TG 22:6_38:7

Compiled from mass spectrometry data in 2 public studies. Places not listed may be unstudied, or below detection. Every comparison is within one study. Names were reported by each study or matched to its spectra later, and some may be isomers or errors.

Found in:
  liver (Mus musculus)  1 study
  liver tumor (Mus musculus)  1 study

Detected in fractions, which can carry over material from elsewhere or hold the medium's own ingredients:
  SH-SY5Y cells, endolysosomes (Homo sapiens)  1 study

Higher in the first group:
  high fat diet vs control diet, both PBS injected — liver of adult male C57BL/6N mice — 8.2x (n=4)